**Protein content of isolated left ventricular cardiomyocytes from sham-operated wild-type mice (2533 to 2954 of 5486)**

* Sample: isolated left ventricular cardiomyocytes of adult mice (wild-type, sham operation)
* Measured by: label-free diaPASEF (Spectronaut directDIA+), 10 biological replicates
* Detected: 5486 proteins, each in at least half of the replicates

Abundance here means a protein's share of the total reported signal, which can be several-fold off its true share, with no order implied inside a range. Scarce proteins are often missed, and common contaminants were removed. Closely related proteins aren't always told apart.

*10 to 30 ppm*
Abca6 [Q8K441]; Abca9 [Q8K449]; Abcf3 [Q8K268]; Abi1 [Q8CBW3]; Ado [Q6PDY2]; Adpgk [Q8VDL4]; Agpat5 [Q9D1E8]; Aimp1 [P31230]; Akap13 [E9Q394]; Akap9 [Q70FJ1]; Alas1 [Q8VC19]; Aldh18a1 [Q9Z110]; Aldh1l1 [Q8R0Y6]; Aldob [Q91Y97]; Alg13 [Q9D8C3]; Alg5 [Q9DB25]; Alyref [O08583].
Angel2 [Q8K1C0]; Ankfy1 [Q810B6]; Aoc2 [Q812C9]; Ap1s1 [P61967]; Ap3m1 [Q9JKC8]; Ap5z1 [Q3U829]; Apeh [Q8R146]; Apip [Q9WVQ5]; App [P12023]; Aqp7 [O54794]; Aqr [Q8CFQ3]; Arap3 [Q8R5G7]; Arf2 [Q8BSL7]; Arfgef1 [G3X9K3]; Arhgef2 [Q60875]; Arhgef7 [Q9ES28]; Arl3 [Q9WUL7].
Asb2 [Q8K0L0]; Asrgl1 [Q8C0M9]; Atl1 [Q8BH66]; Atl3 [Q91YH5]; Atp11a [E9Q3G7]; Atp6v0c [P63082]; Atp6v0d1 [P51863]; AW551984 [Q8BGF0]; B4galt1 [P15535]; Bag6 [Q9Z1R2]; Bcar1 [Q61140]; Bnip2 [O54940]; Bpgm [P15327]; Brk1 [Q91VR8]; Btf3 [Q64152]; Bud31 [Q6PGH1]; Cacybp [Q9CXW3].
Cbx1 [P83917]; Cdc23 [Q8BGZ4]; Cdc42bpb [Q7TT50]; Cdh5 [P55284]; Cdk17 [Q8K0D0]; Cdnf [Q8CC36]; Cend1 [Q9JKC6]; Cfi [Q61129]; Chd4 [Q6PDQ2]; Chid1 [Q922Q9]; Chmp4b [Q9D8B3]; Clasp1 [A0A087WNW8]; Clcc1 [Q99LI2]; Clec10a [P49300]; Clip1 [F8WIA1]; Cnep1r1 [Q3UJ81]; Cnn1 [Q08091].
Cnot1 [Q6ZQ08]; Cnp [P16330]; Coa7 [Q921H9]; Cog5 [Q8C0L8]; Commd2 [Q8BXC6]; Cops2 [P61202]; Cops8 [Q8VBV7]; Coq2 [Q66JT7]; Corin [Q9Z319]; Cotl1 [Q9CQI6]; Cpe [Q00493]; Cryzl2 [Q3UNZ8]; Csk [P41241]; Csnk2b [P67871]; Cstb [Q62426]; Ctsc [P97821]; Ctsf [Q9R013].
Ctsh [P49935]; Cul3 [Q9JLV5]; Cul4b [A2A432]; Cyp20a1 [Q8BKE6]; Dctn5 [Q9QZB9]; Ddah1 [Q9CWS0]; Ddo [Q922Z0]; Ddx46 [Q569Z5]; Dgat2 [Q9DCV3]; Dhdh [Q9DBB8]; Dhrs13 [Q5SS80]; Dip2b [Q3UH60]; Dlg1 [Q811D0]; Dnaja1 [P63037]; Dnajc15 [Q78YY6]; Dnajc25 [A2ALW5]; Dnajc8 [Q6NZB0].
Dnm3 [Q8BZ98]; Dock1 [Q8BUR4]; Dolk [Q8R2Y3]; Drg1 [P32233]; Drg2 [Q9QXB9]; Dync1i2 [O88487]; Dynlrb1 [P62627]; Edf1 [Q9JMG1]; Eif2b3 [B1AUN2]; Elac2 [Q80Y81]; Elmo1 [Q8BPU7]; Elob [P62869]; Eloc [P83940]; Enah [Q03173]; Entpd5 [Q9WUZ9]; Exoc2 [Q9D4H1]; Exoc3 [Q6KAR6].
Exog [Q8C163]; Fads3 [Q9JJE7]; FAM120A [Q6A0A9]; Fam185a [Q7TPD2]; Fam20b [Q8VCS3]; Fam98b [Q80VD1]; Fbln2 [P37889]; Fcho2 [Q3UQN2]; Fermt3 [Q8K1B8]; Fmnl3 [Q6ZPF4]; Fn3krp [Q8K274]; Fsd2 [Q8BZ52]; Fv1 [P70213]; G6pdx [Q00612]; Gapvd1 [Q6PAR5]; Gar1 [Q9CY66]; Gatc [Q8CBY0].
Gbp9 [Q8BTS3]; Ghdc [Q99J23]; Git1 [Q68FF6]; Glb1 [P23780]; Glrx [Q9QUH0]; Glrx3 [Q9CQM9]; Glyr1 [D3YYT1]; Gna12 [P27600]; Gnb3 [Q61011]; Golga7 [Q91W53]; Gpm6a [P35802]; Gpr108 [Q91WD0]; Gpx7 [Q99LJ6]; Grb14 [Q9JLM9]; Gtf2i [Q9ESZ8]; Hcfc2 [Q9D968]; Hdac1 [O09106].
Hmgn5 [Q9JL35]; Hnrnph3 [D3YWT1]; Hnrnpll [Q921F4]; Homer2 [Q9QWW1]; Hprt1 [P00493]; Hrg [Q9ESB3]; Hspb7 [P35385]; Hspb8 [Q9JK92]; Huwe1 [Q7TMY8]; Hyal2 [O35632]; Hycc1 [Q6P9N1]; Iah1 [Q9DB29]; Igfbp7 [E9Q5D9]; Igkv8-30 [A0A140T8M3]; Inhca [Q9DBD0]; Itm2b [O89051]; Itpr1 [P11881].
Jak1 [B1ASP2]; Kcnq1 [P97414]; Kif2a [P28740]; Klhl41 [A2AUC9]; Kng1 [O08677]; Krt18 [P05784]; Krt8 [P11679]; Lactb2 [Q99KR3]; Lama3 [Q61789]; Lamtor4 [Q8CF66]; Large1 [Q9Z1M7]; Ldaf1 [Q922Z1]; Lemd2 [Q6DVA0]; Letmd1 [Q924L1]; Lima1 [Q9ERG0]; Limch1 [Q3UH68]; Lipe [P54310].
Lmf1 [Q3U3R4]; Lmo7 [F6VG99]; Lonp2 [Q9DBN5]; Lrrc47 [Q505F5]; Lsm4 [Q9QXA5]; Lsm5 [P62322]; Lsm6 [P62313]; Luc7l2 [Q7TNC4]; Lyn [P25911]; Lyrm1 [Q9CQB7]; Manba [Q8K2I4]; Manf [Q9CXI5]; Map1b [P14873]; Map2k3 [O09110]; Mapk10 [Q61831]; Mat2b [Q99LB6]; Matr3 [Q8K310].
Mettl17 [Q3U2U7]; Mettl9 [Q9EPL4]; Minpp1 [Q9Z2L6]; Mmgt1 [Q8K273]; Mndal [D0QMC3]; Mocs1 [Q5RKZ7]; Mrm1 [Q99J25]; Mrm3 [Q5ND52]; Mrpl42 [Q9CPV3]; Msi2 [Q920Q6]; Msrb1 [Q9JLC3]; Mta2 [Q9R190]; Mtdh [Q80WJ7]; Mtor [Q9JLN9]; Mtrex [Q9CZU3]; Myct1 [Q8R411]; Myg1 [Q9JK81].
Myo1e [E9Q634]; Nae1 [Q8VBW6]; Nbas [E9Q411]; Ncam1 [P13595]; Nck1 [Q99M51]; Ndufa4l2 [Q4FZG9]; Nek7 [Q9ES74]; Nemp1 [Q6ZQE4]; Nfix [P70257]; Niban2 [Q8R1F1]; Nkiras2 [Q9CR56]; Nop58 [Q6DFW4]; Npc1 [O35604]; Npepl1 [Q6NSR8]; Npr2 [Q6VVW5]; Nrdc [Q8BHG1]; Nrp1 [P97333].
Nt5c [Q9JM14]; Nudc [O35685]; Nup205 [B9EJ54]; Oard1 [Q8R5F3]; Oplah [Q8K010]; Ostf1 [Q62422]; Pacs1 [Q8K212]; Pak2 [Q8CIN4]; Pald1 [A0A0R4J007]; Papss2 [O88428]; Paqr4 [Q9JJE4]; Paqr9 [Q6TCG2]; Pbrm1 [Q8BSQ9]; Pcna [P17918]; Pdcd10 [Q8VE70]; Pdgfrb [P05622]; Pdp2 [Q504M2].
Pepd [Q11136]; Pex3 [Q9QXY9]; Pgk2 [P09041]; Pgls [Q9CQ60]; Pigu [Q3TAA8]; Pip4p2 [Q9CZX7]; Plbd2 [Q3TCN2]; Plcd1 [Q8R3B1]; Pld3 [O35405]; Pnn [O35691]; Poglut2 [Q9JHP7]; Polg [P54099]; Polr2a [P08775]; Polr2c [P97760]; Polr2g [P62488]; Pomgnt2 [Q8BW41]; Pon2 [Q62086].
Ppih [Q9D868]; Ppm1a [P49443]; Ppm1b [P36993]; Ppm1l [Q8BHN0]; Ppp1r12a [Q9DBR7]; Ppp1r21 [Q3TDD9]; Ppp2r3d [Q9Z176]; Ppp2r5e [Q3UZJ4]; Ppp6c [Q9CQR6]; Prkca [Q4VA93]; Prkg1 [P0C605]; Prmt1 [Q9JIF0]; Prnp [P04925]; Prpf40a [Q9R1C7]; Prph [G5E846]; Prpsap1 [Q9D0M1]; Psmb9 [A0A0R4J256].
Psmd4 [O35226]; Ptp4a1 [Q63739]; Pus1 [Q9WU56]; Pxmp4 [Q9JJW0]; Q8WUR0 (Protein C19orf12 homolog); Q9CWB7 (Glutaredoxin-like protein C5orf63 homolog); Rab11fip5 [A0A0N4SW73]; Rab24 [P35290]; Rab4b [Q91ZR1]; Rab9a [Q9R0M6]; Rabac1 [Q9Z0S9]; Ralgapb [A2ACC6]; Rasa3 [Q60790]; Rbm28 [Q8CGC6]; Rbm39 [Q8VH51]; Rbm8a [Q9CWZ3]; Rcc1l [Q9CYF5].
Rheb [Q921J2]; Rigi [Q6Q899]; Rnf170 [Q8CBG9]; Rnf213 [E9Q555]; Rock2 [F8VPK5]; Rp2 [Q9EPK2]; Rpp14 [J3QMX0]; Rpusd4 [Q9CWX4]; Rrad [O88667]; Rraga [Q80X95]; Rragd [Q7TT45]; RtcA [Q9D7H3]; Sacs [Q9JLC8]; Safb [D3YXK2]; Sardh [Q99LB7]; Scn7a [B1AYL1]; Sec13 [Q9D1M0].
Sec24b [Q80ZX0]; Sec31a [Q3UPL0]; Seh1l [Q8R2U0]; Sel1l [Q9Z2G6]; Serac1 [Q3U213]; Serbp1 [Q9CY58]; Serinc3 [Q9QZI9]; Serpina3k [A0A0R4J0I1]; Serpinb6b [O08804]; Serpinb9 [O08797]; Sik3 [Q6P4S6]; Sil1 [Q9EPK6]; Sirt4 [Q8R216]; Slc12a2 [P55012]; Slc25a33 [Q3TZX3]; Slc30a7 [Q9JKN1]; Slc44a1 [Q6X893].
Smap1 [Q91VZ6]; Smap2 [Q7TN29]; Smchd1 [Q6P5D8]; Smco4 [Q9JIS3]; Snrnp40 [Q6PE01]; Snrpa1 [P57784]; Snx1 [Q9WV80]; Snx17 [Q8BVL3]; Snx6 [Q6P8X1]; Snx9 [Q91VH2]; Sorbs3 [Q9R1Z8]; Sord [Q64442]; Sort1 [Q6PHU5]; Srp14 [P16254]; Srrt [Q99MR6]; Srsf2 [Q62093]; Srsf5 [O35326].
Srsf6 [Q3TWW8]; St3gal5 [O88829]; Stab1 [G3X973]; Stx12 [Q9ER00]; Stx4 [P70452]; Stxbp1 [O08599]; Sugt1 [Q9CX34]; Svil [Q8K4L3]; Synpo2 [Q91YE8]; Tap1 [P21958]; Tcap [O70548]; Tfg [Q9Z1A1]; Thop1 [Q8C1A5]; Thyn1 [Q91YJ3]; Tial1 [P70318]; Tigar [Q8BZA9]; Timp3 [P39876].
Tiprl [Q8BH58]; Tmem135 [Q9CYV5]; Tmem230 [Q8CIB6]; Tmem242 [Q8VCR3]; Tmem41a [Q9D8U2]; Tmem63b [Q3TWI9]; Tnni3k [Q5GIG6]; Tns2 [Q8CGB6]; Tom1l2 [Q5SRX1]; Tppp [Q7TQD2]; Tppp3 [Q9CRB6]; Tprg1l [Q9DBS2]; Tra2a [Q6PFR5]; Trappc10 [Q3TLI0]; Trappc13 [Q3TIR1]; Trappc6b [Q9D289]; Trappc8 [A0A286YCX6].
Trappc9 [Q3U0M1]; Trp53i11 [Q4QQM4]; Tstd3 [Q9D0B5]; Txlna [Q6PAM1]; Txlnb [Q8VBT1]; Uba2 [Q9Z1F9]; Uchl3 [Q9JKB1]; Ufd1 [P70362]; Ufl1 [Q8CCJ3]; Ufm1 [P61961]; Uso1 [Q9Z1Z0]; Usp15 [Q8R5H1]; Vamp5 [Q9Z2P8]; Vamp8 [O70404]; Vasp [P70460]; Vps45 [P97390]; Vps4a [Q8VEJ9].
Vwa1 [Q8R2Z5]; Vwf [Q8CIZ8]; Wars2 [Q9CYK1]; Wasf2 [Q8BH43]; Washc5 [Q8C2E7]; Wdr5 [P61965]; Xirp1 [A0A571BDS0]; Xpo5 [Q924C1]; Yif1a [Q91XB7]; Ythdf3 [Q8BYK6]; Yy1 [Q00899]; Zbtb20 [Q8K0L9]; Zmat2 [Q9CPW7]; Znf22 [Q9ERU3].